== rbfA – Ribosome-binding factor A, Enterococcus faecalis ==

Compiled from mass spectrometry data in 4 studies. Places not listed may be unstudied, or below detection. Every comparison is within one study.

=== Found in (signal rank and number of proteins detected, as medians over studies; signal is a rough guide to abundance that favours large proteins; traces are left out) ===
  cultured cells	rank 260 of 1700 (3 studies, 230 to 500)

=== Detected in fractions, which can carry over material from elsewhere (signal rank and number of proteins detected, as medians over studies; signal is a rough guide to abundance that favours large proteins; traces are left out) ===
  cultured cells, soluble fraction	rank 390 of 1500 (1 study)

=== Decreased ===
  6 h vs 1 h after dilution into fresh BHI [Enterococcus faecalis OG1RF cultures in BHI broth]: 1.3× (n=3)